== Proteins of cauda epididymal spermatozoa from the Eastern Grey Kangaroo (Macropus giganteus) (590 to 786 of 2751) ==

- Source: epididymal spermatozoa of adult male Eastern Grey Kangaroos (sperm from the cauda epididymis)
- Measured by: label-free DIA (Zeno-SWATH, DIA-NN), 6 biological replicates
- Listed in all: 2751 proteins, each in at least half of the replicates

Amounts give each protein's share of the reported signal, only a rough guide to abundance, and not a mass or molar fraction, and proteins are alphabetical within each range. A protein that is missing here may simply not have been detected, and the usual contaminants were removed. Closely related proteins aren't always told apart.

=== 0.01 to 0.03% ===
- A0A4X2KG59, Annexin A2 from Vombatus ursinus
- A0A4X2KYF7, Fructose-bisphosphate aldolase from Vombatus ursinus
- A0A4X2L448, Uncharacterized protein from Vombatus ursinus
- A0A4X2LHH1, Carnitine O-palmitoyltransferase 2, mitochondrial from Vombatus ursinus
- A0A4X2M7W6, NADH dehydrogenase [ubiquinone] 1 alpha subcomplex subunit 7 from Vombatus ursinus
- A0A4X2MCC4, Tricarboxylate transport protein, mitochondrial from Vombatus ursinus
- ABCB7, Iron-sulfur clusters transporter ABCB7, mitochondrial from Phascolarctos cinereus
- ACAD8, Isobutyryl-CoA dehydrogenase, mitochondrial from Vombatus ursinus
- ACADL, Long-chain specific acyl-CoA dehydrogenase, mitochondrial from Vombatus ursinus
- ACLY, ATP-citrate synthase from Vombatus ursinus
- ACSS3, Acyl-CoA synthetase short-chain family member 3, mitochondrial from Phascolarctos cinereus
- ACTA1, Actin, alpha skeletal muscle from Phascolarctos cinereus
- ADSL, Adenylosuccinate lyase from Vombatus ursinus
- AFP, Alpha-fetoprotein from Phascolarctos cinereus
- AHCYL1, Adenosylhomocysteinase from Phascolarctos cinereus
- AIFM1, Apoptosis-inducing factor 1, mitochondrial from Phascolarctos cinereus
- AK8, Adenylate kinase 8 from Phascolarctos cinereus
- ANXA13, Annexin from Vombatus ursinus
- ANXA7, Annexin from Vombatus ursinus
- APMAP, Adipocyte plasma membrane-associated protein from Vombatus ursinus
- APOA1, Apolipoprotein A-I from Phascolarctos cinereus
- ARL8A, ARF like GTPase 8A from Vombatus ursinus
- ARL8B, ADP-ribosylation factor-like protein 8B from Vombatus ursinus
- ARMC4, Armadillo repeat-containing protein 4 isoform X1 from Phascolarctos cinereus
- ASS1, Argininosuccinate synthase from Vombatus ursinus
- ATP2A2, Calcium-transporting ATPase from Vombatus ursinus
- BCKDHA, 2-oxoisovalerate dehydrogenase subunit alpha from Phascolarctos cinereus
- BCKDHB, 2-oxoisovalerate dehydrogenase subunit beta, mitochondrial from Vombatus ursinus
- CAP1, Adenylyl cyclase-associated protein from Vombatus ursinus
- CAPZA2, F-actin-capping protein subunit alpha from Vombatus ursinus
- CAPZB, F-actin-capping protein subunit beta from Phascolarctos cinereus
- CARNMT1, Carnosine N-methyltransferase from Phascolarctos cinereus
- CCT8L2, T-complex protein 1 subunit theta-like 2 from Phascolarctos cinereus
- CD47, Leukocyte surface antigen CD47 from Vombatus ursinus
- CFAP161, Cilia and flagella associated protein 161 from Vombatus ursinus
- CFAP58, Cilia- and flagella-associated protein 58 isoform X1 from Phascolarctos cinereus
- CLTC, Clathrin heavy chain from Vombatus ursinus
- CSE1L, Exportin-2 from Vombatus ursinus
- CSNK2A2, Casein kinase II subunit alpha from Vombatus ursinus
- CTH, Cystathionine gamma-lyase from Phascolarctos cinereus
- CTSC, Dipeptidyl peptidase 1 from Phascolarctos cinereus
- DCUN1D1, DCN1-like protein from Vombatus ursinus
- DDB1, DNA damage-binding protein 1 from Vombatus ursinus
- DDOST, Dolichyl-diphosphooligosaccharide--protein glycosyltransferase 48 kDa subunit from Vombatus ursinus
- DHODH, Dihydroorotate dehydrogenase (quinone), mitochondrial from Vombatus ursinus
- DNAH10, Dynein axonemal heavy chain 10 from Vombatus ursinus
- DNAH7, Dynein axonemal heavy chain 7 from Phascolarctos cinereus
- DNAH8, LOW QUALITY PROTEIN: dynein heavy chain 8, axonemal from Phascolarctos cinereus
- DNAI2, Dynein axonemal intermediate chain 2 from Phascolarctos cinereus
- DNAJC3, DnaJ homolog subfamily C member 3 from Phascolarctos cinereus
- DNAL1, Dynein axonemal light chain 1 from Vombatus ursinus
- DPP3, Dipeptidyl peptidase 3 from Vombatus ursinus
- DYNLT1, Dynein light chain Tctex-type 1 from Phascolarctos cinereus
- EFCAB6, EF-hand calcium-binding domain-containing protein 6 from Phascolarctos cinereus
- EFHC1, EF-hand domain containing 1 from Vombatus ursinus
- EIF2S1, Eukaryotic translation initiation factor 2 subunit 1 from Vombatus ursinus
- EIF4A2, RNA helicase from Vombatus ursinus
- ETFDH, Electron transfer flavoprotein-ubiquinone oxidoreductase from Vombatus ursinus
- EZR, LOW QUALITY PROTEIN: ezrin from Phascolarctos cinereus
- FECH, Ferrochelatase from Vombatus ursinus
- FSCN1, Fascin from Vombatus ursinus
- FUCA2, Alpha-L-fucosidase from Vombatus ursinus
- GLO1, Lactoylglutathione lyase from Vombatus ursinus
- GLOD4, Glyoxalase domain-containing protein 4 from Vombatus ursinus
- GSR, Glutathione reductase from Phascolarctos cinereus
- H6PD, GDH/6PGL endoplasmic bifunctional protein from Phascolarctos cinereus
- HADHA, Trifunctional enzyme subunit alpha, mitochondrial from Vombatus ursinus
- HDHD5, Haloacid dehalogenase-like hydrolase domain-containing 5 from Vombatus ursinus
- HM13, LOW QUALITY PROTEIN: minor histocompatibility antigen H13 from Phascolarctos cinereus
- HNRNPA1, Heterogeneous nuclear ribonucleoprotein A1 isoform X2 from Phascolarctos cinereus
- HNRNPA3, Heterogeneous nuclear ribonucleoprotein A3 from Phascolarctos cinereus
- HNRNPU, Heterogeneous nuclear ribonucleoprotein U from Phascolarctos cinereus
- HSDL2, Hydroxysteroid dehydrogenase-like protein 2 from Vombatus ursinus
- HUWE1, HECT, UBA and WWE domain containing E3 ubiquitin protein ligase 1 from Vombatus ursinus
- HYOU1, Hypoxia up-regulated protein 1 from Phascolarctos cinereus
- IDH1, Isocitrate dehydrogenase [NADP] from Vombatus ursinus
- IDH3B, Isocitrate dehydrogenase [NAD] subunit, mitochondrial from Phascolarctos cinereus
- ILF3, Interleukin enhancer binding factor 3 from Vombatus ursinus
- IMMT, MICOS complex subunit MIC60 from Vombatus ursinus
- KRT18, Keratin 18 from Vombatus ursinus
- LCMT1, Leucine carboxyl methyltransferase 1 from Vombatus ursinus
- LETM2, LETM1 domain-containing protein LETM2, mitochondrial from Phascolarctos cinereus
- LGALS3, Galectin from Phascolarctos cinereus
- LMAN2, Vesicular integral-membrane protein VIP36 from Phascolarctos cinereus
- LOC110194123, peptidylprolyl isomerase from Phascolarctos cinereus
- LOC110197440, Retinol dehydrogenase 8-like from Phascolarctos cinereus
- LOC110202023, Cytochrome c oxidase subunit 7A1, mitochondrial from Phascolarctos cinereus
- LOC110204174, transketolase from Phascolarctos cinereus
- LOC110208039, NADH dehydrogenase [ubiquinone] 1 beta subcomplex subunit 11, mitochondrial from Phascolarctos cinereus
- LOC110208550, Sugar phosphate phosphatase from Phascolarctos cinereus
- LOC110212068, Uncharacterized protein LOC110212068 isoform X1 from Phascolarctos cinereus
- LOC110214904, Radial spoke head 1 homolog from Phascolarctos cinereus
- LOC110215211, non-specific serine/threonine protein kinase from Phascolarctos cinereus
- LOC110216880, Disintegrin and metalloproteinase domain-containing protein 30-like from Phascolarctos cinereus
- LOC110217816, Mitochondrial adenyl nucleotide antiporter SLC25A24 from Phascolarctos cinereus
- LOC110218028, 40S ribosomal protein S4 from Phascolarctos cinereus
- LOC110219689, D-3-phosphoglycerate dehydrogenase from Phascolarctos cinereus
- LOC110220559, Uncharacterized protein LOC110220559 from Phascolarctos cinereus
- LOC110221646, ATP-binding cassette sub-family A member 3-like isoform X1 from Phascolarctos cinereus
- LOC110223057, S-(hydroxymethyl)glutathione dehydrogenase from Phascolarctos cinereus
- LOC114024242, Acyl-CoA dehydrogenase family member 9 from Vombatus ursinus
- LOC114039109, Mitochondrial adenyl nucleotide antiporter SLC25A24 from Vombatus ursinus
- LOC114050174, Epoxide hydrolase from Vombatus ursinus
- LOC114050550, Protein O-linked-mannose beta-1,4-N-acetylglucosaminyltransferase 2 from Vombatus ursinus
- LOC114052413, Ketimine reductase mu-crystallin from Vombatus ursinus
- LPCAT3, Lysophospholipid acyltransferase 5 from Vombatus ursinus
- LRRC23, Leucine-rich repeat-containing protein 23 from Phascolarctos cinereus
- LRRC74A, Leucine-rich repeat-containing protein 74A isoform X1 from Phascolarctos cinereus
- LTA4H, Leukotriene A(4) hydrolase from Vombatus ursinus
- MARCHF5, E3 ubiquitin-protein ligase MARCHF5 from Vombatus ursinus
- METTL7A, Methyltransferase-like protein 7A from Phascolarctos cinereus
- MMUT, Methylmalonyl-CoA mutase, mitochondrial from Vombatus ursinus
- MORN2, MORN repeat containing 2 from Vombatus ursinus
- MRPS36, 28S ribosomal protein S36, mitochondrial isoform X1 from Phascolarctos cinereus
- MT-ND1, NADH-ubiquinone oxidoreductase chain 1 from Vombatus ursinus
- MTCH2, Mitochondrial carrier homolog 2 from Vombatus ursinus
- MYH9, Myosin-10 from Vombatus ursinus
- MYL6, Myosin light polypeptide 6 isoform X2 from Phascolarctos cinereus
- MYOF, Myoferlin from Vombatus ursinus
- NANS, N-acetylneuraminate-9-phosphate synthase from Vombatus ursinus
- NAPEPLD, N-acyl-phosphatidylethanolamine-hydrolyzing phospholipase D from Vombatus ursinus
- NDUFA11, NADH dehydrogenase [ubiquinone] 1 alpha subcomplex subunit 11 from Phascolarctos cinereus
- NDUFA5, NADH dehydrogenase [ubiquinone] 1 alpha subcomplex subunit 5 from Vombatus ursinus
- NDUFA6, NADH dehydrogenase [ubiquinone] 1 alpha subcomplex subunit 6 from Phascolarctos cinereus
- NDUFS6, NADH dehydrogenase [ubiquinone] iron-sulfur protein 6, mitochondrial from Phascolarctos cinereus
- NIPSNAP2, Protein NipSnap homolog 2 isoform X1 from Phascolarctos cinereus
- NPEPPS, Aminopeptidase from Vombatus ursinus
- NUCB2, Nucleobindin 2 from Vombatus ursinus
- ODF1, Outer dense fiber protein 1 from Vombatus ursinus
- PAFAH1B1, Platelet-activating factor acetylhydrolase IB subunit alpha from Vombatus ursinus
- PCMT1, Protein-L-isoaspartate O-methyltransferase from Phascolarctos cinereus
- PDCD5, Programmed cell death protein 5 from Phascolarctos cinereus
- PDHX, Dihydrolipoamide acetyltransferase component of pyruvate dehydrogenase complex from Vombatus ursinus
- PFDN2, Prefoldin subunit 2 from Vombatus ursinus
- PHPT1, 14 kDa phosphohistidine phosphatase from Vombatus ursinus
- PITPNB, Phosphatidylinositol transfer protein beta isoform from Vombatus ursinus
- PM20D1, N-fatty-acyl-amino acid synthase/hydrolase PM20D1 from Phascolarctos cinereus
- PM20D2, Xaa-Arg dipeptidase from Phascolarctos cinereus
- PNPLA8, Patatin like phospholipase domain containing 8 from Vombatus ursinus
- PPP2CA, Serine/threonine-protein phosphatase from Vombatus ursinus
- PSMB2, Proteasome subunit beta from Phascolarctos cinereus
- PSMC1, 26S proteasome regulatory subunit 4 from Vombatus ursinus
- PSMD2, 26S proteasome non-ATPase regulatory subunit 2 from Vombatus ursinus
- PSMD6, 26S proteasome non-ATPase regulatory subunit 6 from Phascolarctos cinereus
- PSMD8, 26S proteasome non-ATPase regulatory subunit 8 from Vombatus ursinus
- PTPA, Serine/threonine-protein phosphatase 2A activator from Vombatus ursinus
- PYCR3, Pyrroline-5-carboxylate reductase from Phascolarctos cinereus
- RAB5C, small monomeric GTPase from Vombatus ursinus
- RAB6A, RAB6A, member RAS onco family from Vombatus ursinus
- RAB7A, Ras-related protein Rab-7a from Vombatus ursinus
- RACK1, Small ribosomal subunit protein RACK1 from Vombatus ursinus
- RARS, Arginine--tRNA ligase, cytoplasmic from Phascolarctos cinereus
- RBX1, E3 ubiquitin-protein ligase RBX1 from Vombatus ursinus
- RNH1, Ribonuclease inhibitor from Phascolarctos cinereus
- RPL10A, Ribosomal protein from Vombatus ursinus
- RPL13, 60S ribosomal protein L13 from Phascolarctos cinereus
- RPL15, Ribosomal protein L15 from Phascolarctos cinereus
- RPL18, 60S ribosomal protein L18 from Phascolarctos cinereus
- RPL34, Large ribosomal subunit protein eL34 from Phascolarctos cinereus
- RPL6, Large ribosomal subunit protein eL6 from Vombatus ursinus
- RPL7, Large ribosomal subunit protein uL30 from Phascolarctos cinereus
- RPL7A, 60S ribosomal protein L7a from Phascolarctos cinereus
- RPS11, Small ribosomal subunit protein uS17 from Phascolarctos cinereus
- RPS15A, Small ribosomal subunit protein uS8 from Phascolarctos cinereus
- RPS2, Small ribosomal subunit protein uS5 from Phascolarctos cinereus
- RPS20, Small ribosomal subunit protein uS10 from Phascolarctos cinereus
- RPS25, 40S ribosomal protein S25 from Vombatus ursinus
- RPS3, Small ribosomal subunit protein uS3 from Phascolarctos cinereus
- RPS9, Small ribosomal subunit protein uS4 from Phascolarctos cinereus
- RPSA, Small ribosomal subunit protein uS2 from Vombatus ursinus
- RRAS, RAS related from Vombatus ursinus
- RSPH9, Radial spoke head protein 9 homolog from Vombatus ursinus
- RTN3, Reticulon from Vombatus ursinus
- SCP2, Sterol carrier protein 2 from Vombatus ursinus
- SEL1L2, Protein sel-1 homolog 2 from Phascolarctos cinereus
- SEPTIN8, Septin from Vombatus ursinus
- SH3GLB1, Endophilin-B1 from Vombatus ursinus
- SNX2, Sorting nexin-2 from Vombatus ursinus
- SPCS1, Signal peptidase complex subunit 1 from Phascolarctos cinereus
- SPMIP5, Sperm-associated microtubule inner protein 5 domain-containing protein from Vombatus ursinus
- STOM, Erythrocyte band 7 integral membrane protein isoform X1 from Phascolarctos cinereus
- TALDO1, Transaldolase from Phascolarctos cinereus
- TECR, Very-long-chain enoyl-CoA reductase from Phascolarctos cinereus
- TIMM50, Mitochondrial import inner membrane translocase subunit TIM50 from Vombatus ursinus
- TMED2, Transmembrane p24 trafficking protein 2 from Vombatus ursinus
- TMED4, Transmembrane p24 trafficking protein 4 from Vombatus ursinus
- TMED6, Transmembrane emp24 domain-containing protein 6 from Phascolarctos cinereus
- TMED9, Transmembrane emp24 domain-containing protein 9 isoform X1 from Phascolarctos cinereus
- TSG101, Tumor susceptibility 101 from Vombatus ursinus
- TTC25, Outer dynein arm-docking complex subunit 4 from Phascolarctos cinereus
- TUFM, Elongation factor Tu, mitochondrial from Vombatus ursinus
- UBE2D2, E2 ubiquitin-conjugating enzyme from Phascolarctos cinereus
- UBE2M, NEDD8-conjugating enzyme UBC12 from Vombatus ursinus
- USP7, Ubiquitin carboxyl-terminal hydrolase 7 from Vombatus ursinus
- VCL, Vinculin from Vombatus ursinus
- XPO1, Exportin-1 from Vombatus ursinus
- YWHAG, Tyrosine 3-monooxygenase/tryptophan 5-monooxygenase activation protein gamma from Vombatus ursinus